Homo sapiens DNAJB5 – DnaJ homolog subfamily B member 5

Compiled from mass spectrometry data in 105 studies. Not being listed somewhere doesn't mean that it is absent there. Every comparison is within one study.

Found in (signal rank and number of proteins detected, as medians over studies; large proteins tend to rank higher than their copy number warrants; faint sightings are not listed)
NT2-D1 cells — rank 1000 of 4800 (1 study)
interventricular septum — rank 1600 of 5400 (1 study)
MAST109 cells — rank 2500 of 8700 (1 study)
Mast97 cells — rank 2600 of 8700 (1 study)
heart left ventricle — rank 2400 of 6800 (2 studies, 2300 to 2500)
skeletal muscle — rank 1900 of 4400 (4 studies, 1400 to 2600)
iPSC-derived cardiomyocyte differentiation culture — rank 2100 of 4400 (1 study)
U2OS cells — rank 2600 of 6700 (12 studies, middle half 2500 to 3400)
hippocampal graft (Homo sapiens with Mus musculus) — rank 3100 of 7600 (1 study)
neurons — rank 2700 of 5800 (1 study)
left ventricle — rank 3000 of 6700 (2 studies, 2800 to 3100)
iPSC-derived neuronal cells — rank 3200 of 7600 (1 study)
double-positive cells — rank 2800 of 5800 (1 study)
heart — rank 2500 of 4300 (2 studies, 2200 to 2700)
iPSC-derived neurons — rank 3400 of 8100 (3 studies, 2600 to 5300)
soleus muscle — rank 2300 of 3600 (1 study)
iPSC-derived dopaminergic neurons — rank 3700 of 8800 (1 study)
embryonic stem cells — rank 3600 of 8100 (4 studies, 3100 to 3900)
induced neurons — rank 3300 of 6900 (4 studies, 2200 to 3900)
cardiac organoids — rank 3300 of 6600 (1 study)
urinary bladder — rank 2800 of 4600 (1 study)
induced pluripotent stem cells — rank 3600 of 7800 (10 studies, middle half 3100 to 4100)
myocardium — rank 3200 of 6000 (1 study)
embryoid bodies — rank 3500 of 7200 (1 study)
KCNR cells — rank 3900 of 8700 (1 study)
RC-K8 cells — rank 3900 of 7800 (1 study)
cerebral organoids — rank 3900 of 7700 (2 studies, 2500 to 5400)
mesenchymal stem cells — rank 3700 of 6800 (1 study)
iPSC-derived neural cells — rank 4200 of 8300 (1 study)
cortical organoids — rank 3600 of 6100 (1 study)
HEK293T cells — rank 4000 of 7000 (2 studies, 2800 to 5200)
Huh7 cells — rank 5100 of 11000 (1 study)
GAMG cells — rank 4100 of 6600 (1 study)
THP-1 macrophages — rank 4300 of 7100 (1 study)
telencephalic organoids — rank 3900 of 5900 (1 study)
SH-SY5Y cells — rank 4900 of 9000 (4 studies, 4700 to 5000)
foreskin fibroblasts — rank 4500 of 7200 (1 study)
neural progenitor cells — rank 4300 of 6700 (2 studies, 3400 to 5300)
SK-N-BE(2) cells — rank 4700 of 7600 (1 study)
iPSC-derived cardiomyocytes — rank 4400 of 6500 (3 studies, 4200 to 6200)
THP-1 macrophages (Homo sapiens with Vaccinia virus) — rank 4800 of 7200 (1 study)
medulloblastoma — rank 5200 of 8200 (1 study)
lentoid bodies — rank 5300 of 8700 (1 study)
medulloblastoma tumor — rank 5200 of 8300 (1 study)
MDA-MB-231 cells — rank 5100 of 7700 (1 study)
iPSC-derived astrocytes (Homo sapiens with JC polyomavirus) — rank 5100 of 7600 (1 study)
prefrontal cortex — rank 5600 of 8500 (1 study)
HEK293 cells — rank 6000 of 8700 (1 study)
1321N1 cells — rank 6800 of 11000 (1 study)
Merkel cell carcinoma xenograft tumor (Homo sapiens with Mus musculus) — rank 7300 of 11000 (1 study)

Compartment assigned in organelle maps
nucleus — U2OS cells
cytosol — NCI-H2009 cells

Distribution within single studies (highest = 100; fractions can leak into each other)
HCC1187 cells 100, BT-549 cells 75, HCC1569 cells 67, HCC70 cells 43, down to SK-BR-3 cells 26
MDA-MB-157 cells 100, CAL-51 cells 67, HCC1143 cells 39, MCF7 cells 35, down to HCC1419 cells 26
BT-549 cells 100, MDA-MB-453 cells 81, MDA-MB-231 cells 72, HCC2157 cells 67, down to SUM185PE cells 35
embryonic stem cells 100, foreskin fibroblasts 56, embryoid bodies 37
CCRF-HSB-2 cells 100, BE-13 cells 93, MOLT-16 cells 88, MOLT-17 cells 82, down to COG-LL-355h cells 18
U2OS cells 100, RPE1 cells 28, HEK293T cells 23, HCT116 cells 11
U2OS cells 100, Jurkat cells 19, GAMG cells 17, MCF7 cells 17, down to A549 cells 2

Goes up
human A375 melanoma cells; riboflavin-deficient vs 1 µM riboflavin medium, 96 h: 1.9× (n=5)
human A375 melanoma cells; riboflavin-deficient vs 1 µM riboflavin medium, 144 h: 1.8× (n=5)
CT5-3hTERT cancer-associated fibroblast spheroids; luminespib vs DMSO: 2.4× (n=3)
cultured human cells; covalent PIN1 inhibitor CL71 vs DMSO: 1.5× (n=2)
cultured human cells; covalent PIN1 inhibitor CL74 vs DMSO: 1.4× (n=2)
subcellular fractions of human fibroblast cells; Sendai virus infection vs uninfected: 1.6× (n=3)
human fibroblast cells; Sendai virus (8 h) vs uninfected: 1.3× (n=2)
human HCT116 cells with auxin-inducible degron-tagged UPF1; auxin-induced UPF1 depletion (12 h) vs DMSO: 1.5× (n=3)
proliferative early-passage human IMR90 lung fibroblasts; DMAG-17 (3 days) vs untreated: 1.6× (n=3)
human induced pluripotent stem cells 201B7 vs human dermal fibroblasts HDF1388 in culture; iPSC 201B7 vs parental dermal fibroblasts: 4.3× (n=3)
human induced pluripotent stem cells differentiated into keratinocytes in culture; passage 0 vs day 17 of differentiation: 2.1× (n=5)
human Jurkat T cells; activation for 6 h vs unstimulated: 2.3× (n=3)
human Jurkat T cells; activation for 18 h vs unstimulated: 3.1× (n=3)
human K562 chronic myeloid leukemia cells and their imatinib-resistant derivative ImR; imatinib-resistant ImR vs parental K562, both drug-free: 1.9× (n=4)
immortalized human KM155C25 skeletal muscle satellite cells; differentiation day 2 (48 h) vs proliferating myoblasts (day -1): 1.3× (n=3)
immortalized human KM155C25 skeletal muscle satellite cells; differentiation day 3 (72 h) vs proliferating myoblasts (day -1): 1.8× (n=3)
immortalized human KM155C25 skeletal muscle satellite cells; differentiation day 4 (96 h) vs proliferating myoblasts (day -1): 2× (n=3)
human LUHMES cells differentiated towards neurons in culture; day 15 of differentiation vs day 0, wild type: quantified only in WT day 15 (n=3)
primary human myotubes differentiated in culture from skeletal muscle myoblasts in serum-free medium; IGF1 supplementation vs none, day 3 of differentiation: 2.8× (n=4)
primary human myotubes differentiated in culture from skeletal muscle myoblasts in serum-free medium; IGF1 supplementation vs none, day 5 of differentiation: 2.4× (n=4)
primary human myotubes differentiated in culture from skeletal muscle myoblasts in serum-free medium; IGF1 supplementation vs none, day 7 of differentiation: 2.1× (n=4)
primary human myotubes differentiated in culture from skeletal muscle myoblasts in serum-free medium; IGF1 supplementation vs none, day 8 of differentiation: 2× (n=4); this study has 4 more such comparisons
human PaTu-8988T pancreatic cancer cells; 5 uM brequinar (24 h) vs DMSO: 1.7× (n=3)
human ReNcell neural stem cells differentiated into neurons; day 3 vs day 0 of neuronal induction, 2D culture: 1.7× (n=2)
human ReNcell neural stem cells differentiated into neurons; day 8 vs day 0 of neuronal induction, 2D culture: 1.7× (n=2)
human ReNcell neural stem cells differentiated into neurons; day 18 vs day 0 of neuronal induction, 2D culture: 3.7× (n=2)
human ReNcell neural stem cells differentiated into neurons; day 18 vs day 0 of neuronal induction, 3D culture: 2× (n=2)
human SH-SY5Y neuroblastoma cells; differentiated vs undifferentiated, wild type: 2.2× (n=3)
human U2OS osteosarcoma cells; Nutlin-3a (24 h) vs DMSO, in RFX7 knock-out cells: 1.6× (n=10)
chromatin fraction of human U2OS cells; H2O2 (60 min) vs untreated: 1.5× (n=4)

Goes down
brain organoids derived from human induced pluripotent stem cells; prototypic OROV BeAn infection vs mock: quantified only in Mock (n=3)
brain organoids derived from human induced pluripotent stem cells; novel reassortant OROV infection vs mock: quantified only in Mock (n=3)
cultured human cells (FamC set); Torin vs DMSO: 1.4× (n=4)
cultured human cells (FamB set); Torin vs DMSO: 1.3× (n=4)
cultured human cells (FamB set); Torin plus CK2 inhibitor vs Torin alone: 1.3× (n=4)
embryoid bodies differentiated from human H9 embryonic stem cells vs human H9 embryonic stem cells; embryoid body differentiation vs undifferentiated stem cells: 1.7× (n=3)
embryoid bodies differentiated from human HS980 embryonic stem cells vs human HS980 embryonic stem cells; embryoid body differentiation vs undifferentiated stem cells: 2.7× (n=3)
human HMC3 microglial cells; narciclasine (24 h) vs DMSO: 2.1× (n=3)
human HMC3 microglial cells; Torin2 (24 h) vs DMSO: 2.3× (n=3)
proliferative early-passage human IMR90 lung fibroblasts; Inflachromene (5 days) vs untreated: 2.3× (n=3)
proliferative early-passage human IMR90 lung fibroblasts; serum starvation (0.01% FBS, 1 day) vs complete medium: 1.7× (n=3)
H9 human embryonic stem cells differentiating into induced neurons by NGN2 induction; day 1 vs day 0 of neuronal differentiation: 1.3× (n=2)
H9 human embryonic stem cells differentiating into induced neurons by NGN2 induction; day 4 vs day 0 of neuronal differentiation: 1.8× (n=2)
H9 human embryonic stem cells differentiating into induced neurons by NGN2 induction; day 6 vs day 0 of neuronal differentiation: 1.9× (n=2)
H9 human embryonic stem cells differentiating into induced neurons by NGN2 induction; day 8 vs day 0 of neuronal differentiation: 2× (n=2); this study has 2 more such comparisons
human iPSC-derived endothelial cells vs human induced pluripotent stem cells; iPSC-derived endothelial cells (day 21) vs undifferentiated iPSCs: 5.9× (n=3)
human induced pluripotent stem cells differentiated into keratinocytes in culture; day 17 of differentiation vs day 0: 8.6× (n=5)
human KOLF2.1J iPSCs differentiated into neurons in culture; day 3 of neuronal differentiation vs undifferentiated iPSCs: 1.6× (n=5)
human Ff-I01 iPSCs differentiated into hepatocyte-like cells in 2D culture; day 11 of differentiation vs day 0 iPSCs: 1.6× (n=3)
human Ff-I01 iPSCs differentiated into hepatocyte-like cells in 2D culture; day 13 of differentiation vs day 0 iPSCs: 3.3× (n=3)
human Ff-I01 iPSCs differentiated into hepatocyte-like cells in 2D culture; day 17 of differentiation vs day 0 iPSCs: 5.5× (n=2)
human Ff-I01 iPSCs differentiated into hepatocyte-like cells in 2D culture; day 21 of differentiation vs day 0 iPSCs: 5.2× (n=3)
human NCI-H1944 lung adenocarcinoma cells; IFN-γ (24 h) vs no IFN-γ, both with PTP4A1 siRNA: 1.5× (n=3)
human NCI-H1944 lung adenocarcinoma cells; IFN-γ (48 h) vs no IFN-γ, both with PTP4A1 siRNA: 2.1× (n=3)
pancreatic cells differentiated in vitro from human embryonic stem cell line HUES8; day 59 duct-like organoids vs day 13 pancreatic progenitors: 2× (n=3)
in vitro differentiated human SGBS adipocytes; rosiglitazone vs DMSO (8 days): 2.2× (n=3)
in vitro differentiated human SGBS adipocytes; 10 µM TBBPA vs DMSO (8 days): quantified only in DMSO 8 days (n=4)
in vitro differentiated human SGBS adipocytes; 10 µM TBBPS vs DMSO (8 days): 2.5× (n=4)
in vitro differentiated human SGBS adipocytes; 10 µM TCBPS vs DMSO (8 days): 3.6× (n=4)
PMA-differentiated human THP-1 macrophages; MVA infection (12 h) vs mock-infected (12 h): 1.4× (n=2)
PMA-differentiated human THP-1 macrophages; MVA infection with cytosine arabinoside (12 h) vs mock-infected (12 h): 1.4× (n=2)
human naive pluripotent stem cells differentiated in 2D culture toward trophectoderm; 2% DMSO vs N2B27 medium without DMSO: 2×
human UM-Chor1 chordoma cells expressing Cas9; TBXT-inhibiting DARPin D4 vs control DARPin E3_5, both with IGFBP3 knockout: 2× (n=3)

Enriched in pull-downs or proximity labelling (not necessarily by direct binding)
anti-Strep pull-downs from human HEK293 Flp-In T-REx cells inducibly expressing SH-tagged bait; SH-SZT2 pull-down (starved) vs SH-GFP pull-down: quantified only in SZT2 starved (n=6)
anti-FLAG Virotrap particle pull-downs from human HEK293T cells; mature ISG15 bait vs eDHFR bait, both with interferon-α for 24 h: quantified only in ISG15 + IFN (n=4)
anti-FLAG Virotrap particle pull-downs from human HEK293T cells; non-conjugatable ISG15 bait vs eDHFR bait, both with interferon-α for 24 h: quantified only in ISG15 GG>AA + IFN (n=4)
anti-FLAG Virotrap particle pull-downs from human HEK293T cells; ISG15 precursor bait vs eDHFR bait, both with interferon-α for 24 h: quantified only in pre-ISG15 + IFN (n=4)

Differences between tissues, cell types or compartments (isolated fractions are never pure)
Homo sapiens; fibroblasts vs iPSCs: 1.8× lower (n=3)
Homo sapiens; foreskin fibroblasts vs H9 embryonic stem cells: 1.6× lower (n=3)
Homo sapiens; foreskin fibroblasts vs HS980 embryonic stem cells: 1.8× lower (n=3)
Homo sapiens; hSYN1::dTomato+ neurons vs SOX2::EGFP+ progenitors at day 90: 1.7× higher (n=3)
Homo sapiens; hSYN1::dTomato+ neurons vs SOX2::EGFP+ progenitors at day 120: 1.4× higher (n=3)